SDS-solubilized insoluble residue from sequential extraction of mouse Ba/F3 cells expressing FLT3-ITD in the juxtamembrane domain, untreated [1-132 of 5850]

Mouse Ba/F3 pro-B cells carrying a midostaurin-sensitive FLT3 receptor, with an internal tandem duplication in the juxtamembrane domain, were fractionated by sequential extraction. This last fraction is whatever resisted the earlier detergent, salt and nuclease steps. It was dissolved by boiling in SDS and is expected to hold nuclear matrix and cytoskeletal material.

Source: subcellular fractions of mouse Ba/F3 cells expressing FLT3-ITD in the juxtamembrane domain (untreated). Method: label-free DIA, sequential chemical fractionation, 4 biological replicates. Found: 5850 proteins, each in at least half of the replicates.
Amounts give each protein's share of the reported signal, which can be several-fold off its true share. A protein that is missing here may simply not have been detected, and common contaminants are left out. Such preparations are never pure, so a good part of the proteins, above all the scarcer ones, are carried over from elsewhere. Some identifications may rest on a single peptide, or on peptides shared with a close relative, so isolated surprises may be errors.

{"rank": 1, "symbol": "Hist4h4", "description": "", "abundance (%)": 19}
{"rank": 2, "symbol": "Hist1h1e", "description": "", "abundance (%)": 2.2}
{"rank": 3, "symbol": "Vim", "description": "Vimentin", "abundance (%)": 1.9}
{"rank": 4, "symbol": "Fbll1", "description": "RNA 2'-O-methyltransferase FBLL1", "abundance (%)": 1.3}
{"rank": 5, "symbol": "Hist1h1b", "description": "", "abundance (%)": 1}
{"rank": 6, "symbol": "Hnrnpa2b1", "description": "Heterogeneous nuclear ribonucleoproteins A2/B1", "abundance (%)": 0.95}
{"rank": 7, "symbol": "Snu13", "description": "NHP2-like protein 1", "abundance (%)": 0.78}
{"rank": 8, "symbol": "Lmnb1", "description": "Lamin-B1", "abundance (%)": 0.77}
{"rank": 9, "symbol": "Atp5f1b", "description": "ATP synthase F(1) complex catalytic subunit beta, mitochondrial", "abundance (%)": 0.76}
{"rank": 10, "symbol": "Hnrnpa1", "description": "Heterogeneous nuclear ribonucleoprotein A1", "abundance (%)": 0.75}
{"rank": 11, "symbol": "Hnrnpc", "description": "Heterogeneous nuclear ribonucleoproteins C1/C2", "abundance (%)": 0.67}
{"rank": 12, "symbol": "Npm1", "description": "Nucleophosmin", "abundance (%)": 0.53}
{"rank": 13, "symbol": "Slc25a5", "description": "ADP/ATP translocase 2", "abundance (%)": 0.52}
{"rank": 14, "symbol": "H2afy", "description": "", "abundance (%)": 0.51}
{"rank": 15, "symbol": "Hspa8", "description": "Heat shock cognate 71 kDa protein", "abundance (%)": 0.5}
{"rank": 16, "symbol": "Ncl", "description": "Nucleolin", "abundance (%)": 0.49}
{"rank": 17, "symbol": "Rpl7a", "description": "Large ribosomal subunit protein eL8", "abundance (%)": 0.39}
{"rank": 18, "symbol": "Srsf1", "description": "Serine/arginine-rich splicing factor 1", "abundance (%)": 0.38}
{"rank": 19, "symbol": "Ddx5", "description": "Probable ATP-dependent RNA helicase DDX5", "abundance (%)": 0.37}
{"rank": 20, "symbol": "Ddx21", "description": "Nucleolar RNA helicase 2", "abundance (%)": 0.36}
{"rank": 21, "symbol": "Rpl18", "description": "Large ribosomal subunit protein eL18", "abundance (%)": 0.36}
{"rank": 22, "symbol": "Rpl14", "description": "Large ribosomal subunit protein eL14", "abundance (%)": 0.35}
{"rank": 23, "symbol": "Nhp2", "description": "H/ACA ribonucleoprotein complex subunit 2", "abundance (%)": 0.34}
{"rank": 24, "symbol": "Hnrnpu", "description": "Heterogeneous nuclear ribonucleoprotein U", "abundance (%)": 0.33}
{"rank": 25, "symbol": "Rps28", "description": "Small ribosomal subunit protein eS28", "abundance (%)": 0.32}
{"rank": 26, "symbol": "Rpsa", "description": "Small ribosomal subunit protein uS2", "abundance (%)": 0.3}
{"rank": 27, "symbol": "Hnrnpk", "description": "Heterogeneous nuclear ribonucleoprotein K", "abundance (%)": 0.3}
{"rank": 28, "symbol": "Fbl", "description": "rRNA 2'-O-methyltransferase fibrillarin", "abundance (%)": 0.28}
{"rank": 29, "symbol": "Phb2", "description": "Prohibitin-2", "abundance (%)": 0.28}
{"rank": 30, "symbol": "Nolc1", "description": "Nucleolar and coiled-body phosphoprotein 1", "abundance (%)": 0.27}
{"rank": 31, "symbol": "Tmpo", "description": "", "abundance (%)": 0.27}
{"rank": 32, "symbol": "H2afx", "description": "", "abundance (%)": 0.27}
{"rank": 33, "symbol": "Rpl12", "description": "Large ribosomal subunit protein uL11", "abundance (%)": 0.27}
{"rank": 34, "symbol": "Srsf7", "description": "Serine/arginine-rich splicing factor 7", "abundance (%)": 0.27}
{"rank": 35, "symbol": "Tra2b", "description": "Transformer-2 protein homolog beta", "abundance (%)": 0.27}
{"rank": 36, "symbol": "Rpl13", "description": "Large ribosomal subunit protein eL13", "abundance (%)": 0.27}
{"rank": 37, "symbol": "Snrpd2", "description": "Small nuclear ribonucleoprotein Sm D2", "abundance (%)": 0.26}
{"rank": 38, "symbol": "Rpl27a", "description": "Large ribosomal subunit protein uL15", "abundance (%)": 0.26}
{"rank": 39, "symbol": "Mybbp1a", "description": "Myb-binding protein 1A", "abundance (%)": 0.26}
{"rank": 40, "symbol": "Rsl1d1", "description": "Ribosomal L1 domain-containing protein 1", "abundance (%)": 0.25}
{"rank": 41, "symbol": "Rplp2", "description": "Large ribosomal subunit protein P2", "abundance (%)": 0.25}
{"rank": 42, "symbol": "Phb", "description": "", "abundance (%)": 0.25}
{"rank": 43, "symbol": "Lmnb2", "description": "Lamin-B2", "abundance (%)": 0.25}
{"rank": 44, "symbol": "Rpl27", "description": "Large ribosomal subunit protein eL27", "abundance (%)": 0.24}
{"rank": 45, "symbol": "Ssr1", "description": "Translocon-associated protein subunit alpha", "abundance (%)": 0.24}
{"rank": 46, "symbol": "Hnrnpab", "description": "Heterogeneous nuclear ribonucleoprotein A/B", "abundance (%)": 0.23}
{"rank": 47, "symbol": "Hnrnpm", "description": "Heterogeneous nuclear ribonucleoprotein M", "abundance (%)": 0.23}
{"rank": 48, "symbol": "Lmna", "description": "Prelamin-A/C", "abundance (%)": 0.23}
{"rank": 49, "symbol": "Eef1a1", "description": "Elongation factor 1-alpha 1", "abundance (%)": 0.23}
{"rank": 50, "symbol": "Nop56", "description": "Nucleolar protein 56", "abundance (%)": 0.22}
{"rank": 51, "symbol": "Snrpd3", "description": "Small nuclear ribonucleoprotein Sm D3", "abundance (%)": 0.22}
{"rank": 52, "symbol": "Cbx3", "description": "Chromobox protein homolog 3", "abundance (%)": 0.22}
{"rank": 53, "symbol": "Dkc1", "description": "H/ACA ribonucleoprotein complex subunit DKC1", "abundance (%)": 0.21}
{"rank": 54, "symbol": "Rps14", "description": "Small ribosomal subunit protein uS11", "abundance (%)": 0.21}
{"rank": 55, "symbol": "Nop58", "description": "Nucleolar protein 58", "abundance (%)": 0.21}
{"rank": 56, "symbol": "Rpl4", "description": "Large ribosomal subunit protein uL4", "abundance (%)": 0.21}
{"rank": 57, "symbol": "Rps8", "description": "Small ribosomal subunit protein eS8", "abundance (%)": 0.21}
{"rank": 58, "symbol": "Rps13", "description": "Small ribosomal subunit protein uS15", "abundance (%)": 0.2}
{"rank": 59, "symbol": "Hnrnpl", "description": "Heterogeneous nuclear ribonucleoprotein L", "abundance (%)": 0.19}
{"rank": 60, "symbol": "Lrrc59", "description": "Leucine-rich repeat-containing protein 59", "abundance (%)": 0.19}
{"rank": 61, "symbol": "Vapa", "description": "Vesicle-associated membrane protein-associated protein A", "abundance (%)": 0.18}
{"rank": 62, "symbol": "Rps25", "description": "Small ribosomal subunit protein eS25", "abundance (%)": 0.18}
{"rank": 63, "symbol": "Tubb5", "description": "Tubulin beta-5 chain", "abundance (%)": 0.18}
{"rank": 64, "symbol": "Hnrnpf", "description": "Heterogeneous nuclear ribonucleoprotein F", "abundance (%)": 0.18}
{"rank": 65, "symbol": "Rps6", "description": "Small ribosomal subunit protein eS6", "abundance (%)": 0.18}
{"rank": 66, "symbol": "Vdac1", "description": "Non-selective voltage-gated ion channel VDAC1", "abundance (%)": 0.18}
{"rank": 67, "symbol": "Rpl23", "description": "Large ribosomal subunit protein uL14", "abundance (%)": 0.18}
{"rank": 68, "symbol": "Hist1h1c", "description": "", "abundance (%)": 0.17}
{"rank": 69, "symbol": "Pcbp1", "description": "Poly(rC)-binding protein 1", "abundance (%)": 0.17}
{"rank": 70, "symbol": "Rps3", "description": "Small ribosomal subunit protein uS3", "abundance (%)": 0.17}
{"rank": 71, "symbol": "Lbr", "description": "Delta(14)-sterol reductase LBR", "abundance (%)": 0.17}
{"rank": 72, "symbol": "Plec", "description": "Plectin", "abundance (%)": 0.16}
{"rank": 73, "symbol": "Elavl1", "description": "ELAV-like protein 1", "abundance (%)": 0.16}
{"rank": 74, "symbol": "Vdac2", "description": "Non-selective voltage-gated ion channel VDAC2", "abundance (%)": 0.16}
{"rank": 75, "symbol": "Rpn1", "description": "Dolichyl-diphosphooligosaccharide--protein glycosyltransferase subunit 1", "abundance (%)": 0.16}
{"rank": 76, "symbol": "Rpl6", "description": "Large ribosomal subunit protein eL6", "abundance (%)": 0.16}
{"rank": 77, "symbol": "Tardbp", "description": "TAR DNA-binding protein 43", "abundance (%)": 0.16}
{"rank": 78, "symbol": "Rpl30", "description": "Large ribosomal subunit protein eL30", "abundance (%)": 0.16}
{"rank": 79, "symbol": "Srsf3", "description": "Serine/arginine-rich splicing factor 3", "abundance (%)": 0.16}
{"rank": 80, "symbol": "Hnrnpa0", "description": "Heterogeneous nuclear ribonucleoprotein A0", "abundance (%)": 0.15}
{"rank": 81, "symbol": "Hspa5", "description": "Endoplasmic reticulum chaperone BiP", "abundance (%)": 0.15}
{"rank": 82, "symbol": "Nup93", "description": "Nuclear pore complex protein Nup93", "abundance (%)": 0.15}
{"rank": 83, "symbol": "Raly", "description": "RNA-binding protein Raly", "abundance (%)": 0.15}
{"rank": 84, "symbol": "Vdac3", "description": "Non-selective voltage-gated ion channel VDAC3", "abundance (%)": 0.15}
{"rank": 85, "symbol": "Ybx1", "description": "Y-box-binding protein 1", "abundance (%)": 0.14}
{"rank": 86, "symbol": "Hist1h1a", "description": "", "abundance (%)": 0.14}
{"rank": 87, "symbol": "Banf1", "description": "Barrier-to-autointegration factor", "abundance (%)": 0.14}
{"rank": 88, "symbol": "Rpl26", "description": "Large ribosomal subunit protein uL24", "abundance (%)": 0.14}
{"rank": 89, "symbol": "Rps9", "description": "Small ribosomal subunit protein uS4", "abundance (%)": 0.14}
{"rank": 90, "symbol": "H1f0", "description": "", "abundance (%)": 0.14}
{"rank": 91, "symbol": "Dhx9", "description": "ATP-dependent RNA helicase A", "abundance (%)": 0.14}
{"rank": 92, "symbol": "Top2a", "description": "DNA topoisomerase 2-alpha", "abundance (%)": 0.14}
{"rank": 93, "symbol": "Hnrnpd", "description": "Heterogeneous nuclear ribonucleoprotein D0", "abundance (%)": 0.13}
{"rank": 94, "symbol": "Rpl38", "description": "Large ribosomal subunit protein eL38", "abundance (%)": 0.13}
{"rank": 95, "symbol": "Rrs1", "description": "Ribosome biogenesis regulatory protein homolog", "abundance (%)": 0.13}
{"rank": 96, "symbol": "Pum3", "description": "Pumilio homolog 3", "abundance (%)": 0.13}
{"rank": 97, "symbol": "Mrto4", "description": "mRNA turnover protein 4 homolog", "abundance (%)": 0.13}
{"rank": 98, "symbol": "Ptbp1", "description": "Polypyrimidine tract-binding protein 1", "abundance (%)": 0.13}
{"rank": 99, "symbol": "Nop2", "description": "28S rRNA (cytosine-C(5))-methyltransferase", "abundance (%)": 0.13}
{"rank": 100, "symbol": "Gar1", "description": "H/ACA ribonucleoprotein complex subunit 1", "abundance (%)": 0.13}
{"rank": 101, "symbol": "Map3k19", "description": "Mitogen-activated protein kinase kinase kinase 19", "abundance (%)": 0.13}
{"rank": 102, "symbol": "Immt", "description": "MICOS complex subunit Mic60", "abundance (%)": 0.13}
{"rank": 103, "symbol": "Ddost", "description": "Dolichyl-diphosphooligosaccharide--protein glycosyltransferase 48 kDa subunit", "abundance (%)": 0.12}
{"rank": 104, "symbol": "Hnrnph1", "description": "Heterogeneous nuclear ribonucleoprotein H", "abundance (%)": 0.12}
{"rank": 105, "symbol": "Nifk", "description": "MKI67 FHA domain-interacting nucleolar phosphoprotein", "abundance (%)": 0.12}
{"rank": 106, "symbol": "Erh", "description": "Enhancer of rudimentary homolog", "abundance (%)": 0.12}
{"rank": 107, "symbol": "Hsp90ab1", "description": "Heat shock protein HSP 90-beta", "abundance (%)": 0.12}
{"rank": 108, "symbol": "Cdca8", "description": "Borealin", "abundance (%)": 0.12}
{"rank": 109, "symbol": "Rpl10a", "description": "Large ribosomal subunit protein uL1", "abundance (%)": 0.12}
{"rank": 110, "symbol": "Trim28", "description": "Transcription intermediary factor 1-beta", "abundance (%)": 0.12}
{"rank": 111, "symbol": "Rplp0", "description": "Large ribosomal subunit protein uL10", "abundance (%)": 0.12}
{"rank": 112, "symbol": "Snrpg", "description": "Small nuclear ribonucleoprotein G", "abundance (%)": 0.12}
{"rank": 113, "symbol": "Rack1", "description": "Small ribosomal subunit protein RACK1", "abundance (%)": 0.12}
{"rank": 114, "symbol": "Hspa9", "description": "Stress-70 protein, mitochondrial", "abundance (%)": 0.12}
{"rank": 115, "symbol": "Rpl5", "description": "Large ribosomal subunit protein uL18", "abundance (%)": 0.12}
{"rank": 116, "symbol": "Snrpa1", "description": "U2 small nuclear ribonucleoprotein A'", "abundance (%)": 0.12}
{"rank": 117, "symbol": "Rangap1", "description": "Ran GTPase-activating protein 1", "abundance (%)": 0.12}
{"rank": 118, "symbol": "Rpl17", "description": "Large ribosomal subunit protein uL22", "abundance (%)": 0.11}
{"rank": 119, "symbol": "Hnrnpul2", "description": "Heterogeneous nuclear ribonucleoprotein U-like protein 2", "abundance (%)": 0.11}
{"rank": 120, "symbol": "Imp3", "description": "U3 small nucleolar ribonucleoprotein protein IMP3", "abundance (%)": 0.11}
{"rank": 121, "symbol": "Sf3b1", "description": "Splicing factor 3B subunit 1", "abundance (%)": 0.11}
{"rank": 122, "symbol": "Rpl36", "description": "Large ribosomal subunit protein eL36", "abundance (%)": 0.11}
{"rank": 123, "symbol": "Sf3b3", "description": "Splicing factor 3B subunit 3", "abundance (%)": 0.11}
{"rank": 124, "symbol": "Rnps1", "description": "RNA-binding protein with serine-rich domain 1", "abundance (%)": 0.11}
{"rank": 125, "symbol": "Rps3a", "description": "Small ribosomal subunit protein eS1", "abundance (%)": 0.11}
{"rank": 126, "symbol": "Sun2", "description": "SUN domain-containing protein 2", "abundance (%)": 0.11}
{"rank": 127, "symbol": "Rpl22", "description": "Large ribosomal subunit protein eL22", "abundance (%)": 0.11}
{"rank": 128, "symbol": "Hist1h1d", "description": "", "abundance (%)": 0.11}
{"rank": 129, "symbol": "Rbm39", "description": "RNA-binding protein 39", "abundance (%)": 0.11}
{"rank": 130, "symbol": "Cbx5", "description": "Chromobox protein homolog 5", "abundance (%)": 0.1}
{"rank": 131, "symbol": "Fam162a", "description": "Protein FAM162A", "abundance (%)": 0.1}
{"rank": 132, "symbol": "Cbx1", "description": "Chromobox protein homolog 1", "abundance (%)": 0.1}

Histone H4 and linker histones remain abundant, together with the nuclear lamins (Lmnb1, Lmnb2, Lmna), Tmpo and the intermediate filament vimentin, all typical of detergent-resistant structures. Nucleolar proteins such as fibrillarin, Nop56, Nhp2 and Snu13 are also enriched, consistent with insoluble nucleoli.